# FOXK1 (Forkhead box K1), Chlorocebus sabaeus

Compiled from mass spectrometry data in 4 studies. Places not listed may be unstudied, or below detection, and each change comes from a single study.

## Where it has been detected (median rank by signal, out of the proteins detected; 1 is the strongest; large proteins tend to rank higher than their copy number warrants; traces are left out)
COS-7 cells — #1600 of 7900 (1 study)
Vero E6 cells (Chlorocebus sabaeus with Severe acute respiratory syndrome coronavirus 2) — #1800 of 4400 (3 studies, 1500 to 3500)
Vero E6 cells — #2400 of 5100 (2 studies, 1400 to 3500)